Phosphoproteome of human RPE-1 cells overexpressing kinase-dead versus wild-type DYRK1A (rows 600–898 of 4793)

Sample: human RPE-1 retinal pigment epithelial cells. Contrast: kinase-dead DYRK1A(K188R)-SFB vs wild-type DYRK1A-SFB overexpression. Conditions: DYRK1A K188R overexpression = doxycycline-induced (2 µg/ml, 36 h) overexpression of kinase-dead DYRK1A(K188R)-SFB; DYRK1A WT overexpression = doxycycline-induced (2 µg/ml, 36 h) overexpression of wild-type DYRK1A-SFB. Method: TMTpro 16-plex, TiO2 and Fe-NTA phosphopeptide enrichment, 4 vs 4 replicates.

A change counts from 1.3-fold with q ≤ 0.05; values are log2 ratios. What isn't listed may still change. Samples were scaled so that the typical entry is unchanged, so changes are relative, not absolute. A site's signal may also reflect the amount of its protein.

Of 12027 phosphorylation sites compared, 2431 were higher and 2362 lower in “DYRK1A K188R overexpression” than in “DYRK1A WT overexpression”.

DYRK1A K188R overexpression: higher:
gene name,residue,protein id,protein name,log2 fold change
ANKHD1,S1670,Q8IWZ3,Ankyrin repeat and KH domain-containing protein 1,+1.7
CHAF1B,S428,Q13112,Chromatin assembly factor 1 subunit B,+1.7
ZNF574,S164,Q6ZN55,Zinc finger protein 574,+1.7
SKA3,S317,Q8IX90,Spindle and kinetochore-associated protein 3,+1.7
CLSPN,S1316,Q9HAW4,Claspin,+1.7
FZR1,S40,Q9UM11,Fizzy-related protein homolog,+1.7
CABLES2,S105,Q9BTV7,CDK5 and ABL1 enzyme substrate 2,+1.7
PAICS,S27,P22234,Bifunctional phosphoribosylaminoimidazole carboxylase/phosphoribosylaminoimidazole succinocarboxamide synthetase,+1.7
MSH6,S227,P52701,DNA mismatch repair protein Msh6,+1.7
INCENP,S275,Q9NQS7,Inner centromere protein,+1.7
CHAF1B,S429,Q13112,Chromatin assembly factor 1 subunit B,+1.7
CDKN1A,S130,P38936,Cyclin-dependent kinase inhibitor 1,+1.7
FANCB,T555,Q8NB91,Fanconi anemia group B protein,+1.7
KIF20A,S825,O95235,Kinesin-like protein KIF20A,+1.7
JUN,S243,P05412,Transcription factor Jun,+1.7
RB1,T373,P06400,Retinoblastoma-associated protein,+1.7
MKI67,S1937,P46013,Proliferation marker protein Ki-67,+1.7
ANKRD17,S2067,O75179,Ankyrin repeat domain-containing protein 17,+1.7
HIRIP3,S159,Q9BW71,HIRA-interacting protein 3,+1.7
MCM2,S31,P49736,DNA replication licensing factor MCM2,+1.7
RFC1,S552,P35251,Replication factor C subunit 1,+1.7
TRIP12,T941,Q14669,E3 ubiquitin-protein ligase TRIP12,+1.7
MKI67,S1376,P46013,Proliferation marker protein Ki-67,+1.7
CDC25B,S353,P30305,M-phase inducer phosphatase 2,+1.7
ERCC6L,S1135,Q2NKX8,DNA excision repair protein ERCC-6-like,+1.7
NASP,S726,P49321,Nuclear autoantigenic sperm protein,+1.7
H2BC21,S39,Q16778,Histone H2B type 2-E,+1.7
PCM1,S428 and/or S431,Q15154,Pericentriolar material 1,+1.7
ESCO2,S244,Q56NI9,N-acetyltransferase ESCO2,+1.7
ERBIN,S794,Q96RT1,Erbin,+1.7
MKI67,T1193,P46013,Proliferation marker protein Ki-67,+1.7
SAPCD2,S276,Q86UD0,Suppressor APC domain-containing protein 2,+1.7
KIF18B,S662,Q86Y91,Kinesin-like protein KIF18B,+1.7
MKI67,S1329,P46013,Proliferation marker protein Ki-67,+1.7
TNFRSF11A,S463,Q9Y6Q6,Tumor necrosis factor receptor superfamily member 11A,+1.7
KMT2B,T1484,Q9UMN6,Histone-lysine N-methyltransferase 2B,+1.7
XRCC6,S6,P12956,X-ray repair cross-complementing protein 6,+1.7
NUMA1,S2010,A0A087WY61,Nuclear mitotic apparatus protein 1,+1.7
FZR1,S151,Q9UM11,Fizzy-related protein homolog,+1.7
CASP8AP2,S567,Q9UKL3,CASP8-associated protein 2,+1.7
UBAP1,S253,Q9NZ09,Ubiquitin-associated protein 1,+1.7
DCLRE1A,S590,Q6PJP8,DNA cross-link repair 1A protein,+1.7
SSX2IP,S452,Q9Y2D8,Afadin- and alpha-actinin-binding protein,+1.7
INSYN2B,S305,A6NMK8,Protein INSYN2B,+1.7
CDCA3,S29,Q99618,Cell division cycle-associated protein 3,+1.7
TCOF1,S906,Q13428,Treacle protein,+1.7
MGA,S2127,Q8IWI9,MAX gene-associated protein,+1.7
CENPF,S3054,P49454,Centromere protein F,+1.7
MACROH2A1,T129,O75367,Core histone macro-H2A.1,+1.7
TICRR,T1633,Q7Z2Z1,Treslin,+1.7
NIFK,T234,Q9BYG3,MKI67 FHA domain-interacting nucleolar phosphoprotein,+1.7
C11orf68,S53,Q9H3H3,UPF0696 protein C11orf68,+1.7
MKI67,T2406,P46013,Proliferation marker protein Ki-67,+1.7
NES,S325,P48681,Nestin,+1.7
ARHGAP11A,T508,Q6P4F7,Rho GTPase-activating protein 11A,+1.7
REV1,S1097,Q9UBZ9,DNA repair protein REV1,+1.7
CEP152,T1351,O94986,Centrosomal protein of 152 kDa,+1.7
RSL1D1,T415,O76021,Ribosomal L1 domain-containing protein 1,+1.7
DNMT1,S714,P26358,DNA (cytosine-5)-methyltransferase 1,+1.7
RB1,S838,P06400,Retinoblastoma-associated protein,+1.7
MKI67,T1327,P46013,Proliferation marker protein Ki-67,+1.7
RAI1,S1192,Q7Z5J4,Retinoic acid-induced protein 1,+1.7
HECTD1,S1380,Q9ULT8,E3 ubiquitin-protein ligase HECTD1,+1.7
AKIRIN2,S21,Q53H80,Akirin-2,+1.7
FRYL,S1533,O94915,Protein furry homolog-like,+1.7
APIP,S87,Q96GX9,Methylthioribulose-1-phosphate dehydratase,+1.7
KIF23,T450,Q02241,Kinesin-like protein,+1.7
RBBP8,S327,Q99708,DNA endonuclease RBBP8,+1.7
MAP1B,S1852,P46821,Microtubule-associated protein 1B,+1.7
TLK2,S73,Q86UE8,Serine/threonine-protein kinase tousled-like 2,+1.7
PIF1,S151,Q9H611,ATP-dependent DNA helicase PIF1,+1.7
KIF15,S568,Q9NS87,Kinesin-like protein KIF15,+1.7
PPP4R3B,S840,Q5MIZ7,Serine/threonine-protein phosphatase 4 regulatory subunit 3B,+1.7
SETDB1,S1066,Q15047,Histone-lysine N-methyltransferase SETDB1,+1.7
BAG6,S1117,P46379,Large proline-rich protein BAG6,+1.7
NUP35,S100,Q8NFH5,Nucleoporin NUP35,+1.7
E2F8,S71,A0AVK6,Transcription factor E2F8,+1.7
CDC25C,S168,P30307,M-phase inducer phosphatase 3,+1.7
RYBP,S227,Q8N488,RING1 and YY1-binding protein,+1.6
UTP11,S241,Q9Y3A2,Probable U3 small nucleolar RNA-associated protein 11,+1.6
HIRIP3,S87,Q9BW71,HIRA-interacting protein 3,+1.6
MKI67,S1256,P46013,Proliferation marker protein Ki-67,+1.6
CDAN1,T71,Q8IWY9,Codanin-1,+1.6
WIZ,S1134,O95785,Protein Wiz,+1.6
SMC4,S27,Q9NTJ3,Structural maintenance of chromosomes protein 4,+1.6
PKMYT1,S50,Q99640,Membrane-associated tyrosine- and threonine-specific cdc2-inhibitory kinase,+1.6
MKI67,S2223,P46013,Proliferation marker protein Ki-67,+1.6
OSBPL6,S9,Q9BZF3,Oxysterol-binding protein-related protein 6,+1.6
CLIP1,T287,P30622,CAP-Gly domain-containing linker protein 1,+1.6
FOSL1,S101,P15407,Fos-related antigen 1,+1.6
RSL1D1,S427,O76021,Ribosomal L1 domain-containing protein 1,+1.6
SLBP,S23,Q14493,Histone RNA hairpin-binding protein,+1.6
PBRM1,S636,Q86U86,Protein polybromo-1,+1.6
RGS12,S671,O14924,Regulator of G-protein signaling 12,+1.6
RSF1,S397,Q96T23,Remodeling and spacing factor 1,+1.6
BRIP1,S197,Q9BX63,Fanconi anemia group J protein,+1.6
SHCBP1,S42,Q8NEM2,SHC SH2 domain-binding protein 1,+1.6
NSD2,S614,O96028,Histone-lysine N-methyltransferase NSD2,+1.6
MKI67,S1815,P46013,Proliferation marker protein Ki-67,+1.6
MCM3,S711,P25205,DNA replication licensing factor MCM3,+1.6
INCENP,S831,Q9NQS7,Inner centromere protein,+1.6
MAP4,S696,P27816,Microtubule-associated protein,+1.6
SPDL1,S555,Q96EA4,Protein Spindly,+1.6
GTSE1,S611,Q9NYZ3,G2 and S phase-expressed protein 1,+1.6
RIF1,S2172,Q5UIP0,Telomere-associated protein RIF1,+1.6
POLE,T2023,Q07864,DNA polymerase,+1.6
BRCA1,S434,P38398,Breast cancer type 1 susceptibility protein,+1.6
SPIN1,S124,Q9Y657,Spindlin-1,+1.6
DAB2IP,S887,H0Y3A3,Disabled homolog 2-interacting protein,+1.6
RBBP8,S347,Q99708,DNA endonuclease RBBP8,+1.6
ZC3H4,T1210,Q9UPT8,Zinc finger CCCH domain-containing protein 4,+1.6
NCL,T76,P19338,Nucleolin,+1.6
TPR,T2137,P12270,Nucleoprotein TPR,+1.6
MKI67,T2231,P46013,Proliferation marker protein Ki-67,+1.6
ECT2,T359,Q9H8V3,Protein ECT2,+1.6
SPAG5,S135,Q96R06,Sperm-associated antigen 5,+1.6
CAP2,S257,P40123,Adenylyl cyclase-associated protein,+1.6
RBM27,T888,Q9P2N5,RNA-binding protein 27,+1.6
SETD2,T1872,Q9BYW2,Histone-lysine N-methyltransferase SETD2,+1.6
BAZ1B,S347,Q9UIG0,Tyrosine-protein kinase BAZ1B,+1.6
RB1,T353,P06400,Retinoblastoma-associated protein,+1.6
UBTF,S389,P17480,Nucleolar transcription factor 1,+1.6
SGO1,S256,Q5FBB7,Shugoshin 1,+1.6
MKI67,T1869,P46013,Proliferation marker protein Ki-67,+1.6
DEPDC1,S110,Q5TB30,DEP domain-containing protein 1A,+1.6
NDC80,S5,O14777,Kinetochore protein NDC80 homolog,+1.6
ENSA,S2,O43768,Alpha-endosulfine,+1.6
HMGXB4,T117,Q9UGU5,HMG domain-containing protein 4,+1.6
DCTN6,T186,O00399,Dynactin subunit 6,+1.6
RGS12,S661,O14924,Regulator of G-protein signaling 12,+1.6
CHAF1A,S772,Q13111,Chromatin assembly factor 1 subunit A,+1.6
BARD1,S410,Q99728,BRCA1-associated RING domain protein 1,+1.6
RB1,T821,P06400,Retinoblastoma-associated protein,+1.6
PDS5B,T1370,Q9NTI5,Sister chromatid cohesion protein PDS5 homolog B,+1.6
TOP2A,S4,P11388,DNA topoisomerase 2-alpha,+1.6
RRP36,S73,Q96EU6,Ribosomal RNA processing protein 36 homolog,+1.6
NFATC2IP,S204,Q8NCF5,NFATC2-interacting protein,+1.6
CLCC1,S524,Q96S66,Chloride channel CLIC-like protein 1,+1.6
CENPC,T734,Q03188,Centromere protein C,+1.6
BAZ1B,S349,Q9UIG0,Tyrosine-protein kinase BAZ1B,+1.6
NUCKS1,S234,Q9H1E3,Nuclear ubiquitous casein and cyclin-dependent kinase substrate 1,+1.6
HIRIP3,S160,Q9BW71,HIRA-interacting protein 3,+1.6
GBF1,S1785,Q92538,Golgi-specific brefeldin A-resistance guanine nucleotide exchange factor 1,+1.6
SKI,S343,P12755,Ski oncogene,+1.6
NCL,T106,P19338,Nucleolin,+1.6
ZNF618,S176,Q5T7W0,Zinc finger protein 618,+1.6
PCBP2,S173,Q15366,Poly(rC)-binding protein 2,+1.6
NOLC1,T610,Q14978,Nucleolar and coiled-body phosphoprotein 1,+1.6
LEO1,S630,Q8WVC0,RNA polymerase-associated protein LEO1,+1.5
SMC4,S22,Q9NTJ3,Structural maintenance of chromosomes protein 4,+1.5

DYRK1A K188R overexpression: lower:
gene,site,protein id,name,log2 fold change
GRAMD2B,S53,Q96HH9,GRAM domain-containing protein 2B,-1.5
CLASP1,S1223,Q7Z460,CLIP-associating protein 1,-1.4
SIM2,T366,Q14190,Single-minded homolog 2,-1.4
TAF12,T43,Q16514,Transcription initiation factor TFIID subunit 12,-1.4
TPR,T653,P12270,Nucleoprotein TPR,-1.4
SIPA1L1,S1433,O43166,Signal-induced proliferation-associated 1-like protein 1,-1.4
LRP12,S652,Q9Y561,Low-density lipoprotein receptor-related protein 12,-1.4
ABLIM1,T87,J3QSX6,Actin-binding LIM protein 1,-1.4
TNS1,S1223,Q9HBL0,Tensin-1,-1.4
HSPA1B,T636,P0DMV9,Heat shock 70 kDa protein 1B,-1.4
TPRN,S369,Q4KMQ1,Taperin,-1.4
RRBP1,S1403,Q9P2E9,Ribosome-binding protein 1,-1.4
LRP10,S576,Q7Z4F1,Low-density lipoprotein receptor-related protein 10,-1.4
PLEC,T4030,Q15149,Plectin,-1.4
USP34,T3381,Q70CQ2,Ubiquitin carboxyl-terminal hydrolase 34,-1.4
ABLIM1,S93,J3QSX6,Actin-binding LIM protein 1,-1.4
SPEG,S476,Q15772,Striated muscle preferentially expressed protein kinase,-1.4
SDC2,S187,P34741,Syndecan,-1.4
INTS3,S502,Q68E01,Integrator complex subunit 3,-1.4
PODXL2,S596,Q9NZ53,Podocalyxin-like protein 2,-1.4
CTNND1,T310,O60716,Catenin delta-1,-1.4
COMT,S267,P21964,Catechol O-methyltransferase,-1.4
PRUNE2,S586,Q8WUY3,Protein prune homolog 2,-1.4
ABLIM3,S282,O94929,Actin-binding LIM protein 3,-1.4
SNAP23,S20,O00161,Synaptosomal-associated protein,-1.4
PKP4,S314,Q99569,Plakophilin-4,-1.4
SYMPK,S1173,Q92797,Symplekin,-1.4
SLC2A6,S496,Q9UGQ3,"Solute carrier family 2, facilitated glucose transporter member 6",-1.4
AFAP1,S668,Q8N556,Actin filament-associated protein 1,-1.4
LIMA1,S686,Q9UHB6,LIM domain and actin-binding protein 1,-1.4
LRP12,S749,Q9Y561,Low-density lipoprotein receptor-related protein 12,-1.4
DGKA,S9,P23743,Diacylglycerol kinase,-1.4
MAP1B,S1427,P46821,Microtubule-associated protein 1B,-1.4
LMO7,S1595,Q8WWI1,LIM domain only protein 7,-1.4
JPH2,T490,Q9BR39,Junctophilin-2,-1.4
ZDHHC5,S529,Q9C0B5,Palmitoyltransferase ZDHHC5,-1.4
ATXN2L,S339,Q8WWM7,Ataxin-2-like protein,-1.4
LDLR,S854,P01130,Low-density lipoprotein receptor,-1.4
MPHOSPH8,S138,Q99549,M-phase phosphoprotein 8,-1.4
GCSH,S160,P23434,"Glycine cleavage system H protein, mitochondrial",-1.4
TNS1,S1485,Q9HBL0,Tensin-1,-1.4
CCDC80,S409,Q76M96,Coiled-coil domain-containing protein 80,-1.4
PLEC,S4618,Q15149,Plectin,-1.4
LIMD1,S272,Q9UGP4,LIM domain-containing protein 1,-1.4
MLLT4,S1132,A8MQ02,Afadin,-1.4
DOCK7,S946,Q96N67,Dedicator of cytokinesis protein 7,-1.4
PPFIA1,S668,Q13136,Liprin-alpha-1,-1.4
ADD3,S42,Q9UEY8,Gamma-adducin,-1.4
SLC25A3,S33,Q00325,Solute carrier family 25 member 3,-1.4
SRRM2,S1444,Q9UQ35,Serine/arginine repetitive matrix protein 2,-1.4
RABGAP1,T488,Q9Y3P9,Rab GTPase-activating protein 1,-1.4
FOXK1,S101,P85037,Forkhead box protein K1,-1.4
LMNA,T19,P02545,Prelamin-A/C,-1.4
PRUNE2,T2331,Q8WUY3,Protein prune homolog 2,-1.4
TNS3,T1214,Q68CZ2,Tensin-3,-1.4
GIT1,T480,Q9Y2X7,ARF GTPase-activating protein GIT1,-1.4
RRAGC,T394,Q9HB90,Ras-related GTP-binding protein C,-1.4
PPFIA1,S150,Q13136,Liprin-alpha-1,-1.4
RTN4,S121,Q9NQC3,Reticulon-4,-1.4
PALLD,S1104,Q8WX93,Palladin,-1.4
KRT8,S477,P05787,"Keratin, type II cytoskeletal 8",-1.4
PPP1R13L,S280,Q8WUF5,RelA-associated inhibitor,-1.4
SNX14,S487,Q9Y5W7,Sorting nexin-14,-1.4
SLC7A5,T45,Q01650,Large neutral amino acids transporter small subunit 1,-1.4
ARHGEF17,T170,Q96PE2,Rho guanine nucleotide exchange factor 17,-1.4
SPG21,S304,Q9NZD8,Maspardin,-1.4
ATXN2,T741,Q99700,Ataxin-2,-1.4
FNDC3A,S213,Q9Y2H6,Fibronectin type-III domain-containing protein 3A,-1.4
JUP,S665,P14923,Junction plakoglobin,-1.4
SRRM2,T367,Q9UQ35,Serine/arginine repetitive matrix protein 2,-1.3
BAZ2B,S1678,Q9UIF8,Bromodomain adjacent to zinc finger domain protein 2B,-1.3
DMAC2,S253,Q9NW81,Distal membrane-arm assembly complex protein 2,-1.3
ESF1,S694,Q9H501,ESF1 homolog,-1.3
ATXN1,S406,P54253,Ataxin-1,-1.3
RNF169,S403,Q8NCN4,E3 ubiquitin-protein ligase RNF169,-1.3
DBN1,T346,Q16643,Drebrin,-1.3
KIAA0100,T125,K7EQR3,Protein KIAA0100,-1.3
NHSL3,S342,Q9P206,NHS-like protein 3,-1.3
SYNJ1,S1392,O43426,Synaptojanin-1,-1.3
WDR59,S564,Q6PJI9,GATOR2 complex protein WDR59,-1.3
EPN1,S473,Q9Y6I3,Epsin-1,-1.3
LIMA1,S490,Q9UHB6,LIM domain and actin-binding protein 1,-1.3
JPH2,S238,Q9BR39,Junctophilin-2,-1.3
SYDE2,S622,Q5VT97,Rho GTPase-activating protein SYDE2,-1.3
ZMYM3,T817,Q14202,Zinc finger MYM-type protein 3,-1.3
RYK,T226,H0Y8A4,,-1.3
LATS1,T255,O95835,Serine/threonine-protein kinase LATS1,-1.3
FBLIM1,S222,Q8WUP2,Filamin-binding LIM protein 1,-1.3
MARCKSL1,T14,P49006,MARCKS-related protein,-1.3
CALD1,S202,Q05682,Caldesmon,-1.3
ZNF609,S358,O15014,Zinc finger protein 609,-1.3
RIC1,T992,Q4ADV7,RAB6A-GEF complex partner protein 1,-1.3
TJAP1,T422,Q5JTD0,Tight junction-associated protein 1,-1.3
RTN4,S184,Q9NQC3,Reticulon-4,-1.3
PRRC2B,S1690,Q5JSZ5,Protein PRRC2B,-1.3
INF2,S372,Q27J81,Inverted formin-2,-1.3
GNG12,S7,Q9UBI6,Guanine nucleotide-binding protein G(I)/G(S)/G(O) subunit gamma-12,-1.3
SERPINH1,S139,P50454,Serpin H1,-1.3
ARVCF,S343,O00192,Armadillo repeat protein deleted in velo-cardio-facial syndrome,-1.3
STK11IP,S482,Q8N1F8,Serine/threonine-protein kinase 11-interacting protein,-1.3
SIPA1L3,T1702,O60292,Signal-induced proliferation-associated 1-like protein 3,-1.3
CEP170B,S1546,J3KQR7,Centrosomal protein of 170 kDa protein B,-1.3
PACSIN3,S327,Q9UKS6,Protein kinase C and casein kinase substrate in neurons protein 3,-1.3
KRT8,S291,P05787,"Keratin, type II cytoskeletal 8",-1.3
SYNE1,S8305,Q8NF91,Nesprin-1,-1.3
FNTA,S373,P49354,Protein farnesyltransferase/geranylgeranyltransferase type-1 subunit alpha,-1.3
STIM2,S609,Q9P246,Stromal interaction molecule 2,-1.3
ZNF318,S2091,Q5VUA4,Zinc finger protein 318,-1.3
PRKAR2A,S395,P13861,cAMP-dependent protein kinase type II-alpha regulatory subunit,-1.3
DOCK7,S864,Q96N67,Dedicator of cytokinesis protein 7,-1.3
SETD2,S1228,Q9BYW2,Histone-lysine N-methyltransferase SETD2,-1.3
TP53BP1,T922,Q12888,TP53-binding protein 1,-1.3
TMEM47,S6,Q9BQJ4,Transmembrane protein 47,-1.3
DIDO1,S523,Q9BTC0,Death-inducer obliterator 1,-1.3
PALLD,S1118,Q8WX93,Palladin,-1.3
GTPBP4,S468,Q9BZE4,GTP-binding protein 4,-1.3
RBL2,T986,Q08999,Retinoblastoma-like protein 2,-1.3
GTPBP4,S470,Q9BZE4,GTP-binding protein 4,-1.3
AGTRAP,S138,Q6RW13,Type-1 angiotensin II receptor-associated protein,-1.3
ELMSAN1,T698,A0A0A0MSU2,ELM2 and SANT domain-containing protein 1,-1.3
H1-5,T11,P16401,Histone H1.5,-1.3
GRAMD2B,S252,Q96HH9,GRAM domain-containing protein 2B,-1.3
TNS2,S832,Q63HR2,Tensin-2,-1.3
ANKRD17,S2059,O75179,Ankyrin repeat domain-containing protein 17,-1.3
STC2,S285,O76061,Stanniocalcin-2,-1.3
PLEC,S4622,Q15149,Plectin,-1.3
LIMCH1,S217,Q9UPQ0,LIM and calponin homology domains-containing protein 1,-1.3
THOC1,S2,A0A087WWS1,THO complex subunit 1,-1.3
SORT1,S819,Q99523,Sortilin,-1.3
NKTR,S463,P30414,NK-tumor recognition protein,-1.3
LIMA1,S132,Q9UHB6,LIM domain and actin-binding protein 1,-1.3
MAP3K12,T9,Q12852,Mitogen-activated protein kinase kinase kinase 12,-1.3
SPECC1,T809,Q5M775,Cytospin-B,-1.3
CDC23,S588,Q9UJX2,Cell division cycle protein 23 homolog,-1.3
LARP4,S597,Q71RC2,La-related protein 4,-1.3
TOMM20,S135,Q15388,Mitochondrial import receptor subunit TOM20 homolog,-1.3
NAV1,S311,Q8NEY1,Neuron navigator 1,-1.3
MYOF,T172,Q9NZM1,Myoferlin,-1.3
RAD9A,S380,Q99638,Cell cycle checkpoint control protein RAD9A,-1.3
XPR1,T690,Q9UBH6,Solute carrier family 53 member 1,-1.3
SEC13,S309,P55735,Protein SEC13 homolog,-1.3
DDX24,S82,Q9GZR7,ATP-dependent RNA helicase DDX24,-1.3
NIBAN1,S646,Q9BZQ8,Protein Niban 1,-1.3
LMO7,S865,Q8WWI1,LIM domain only protein 7,-1.3
EFNB1,S281,P98172,Ephrin-B1,-1.2
GLCCI1,S105,Q86VQ1,Glucocorticoid-induced transcript 1 protein,-1.2
SPOCD1,T840,Q6ZMY3,SPOC domain-containing protein 1,-1.2
USP20,S134,Q9Y2K6,Ubiquitin carboxyl-terminal hydrolase 20,-1.2
TMEM160,S48,Q9NX00,Transmembrane protein 160,-1.2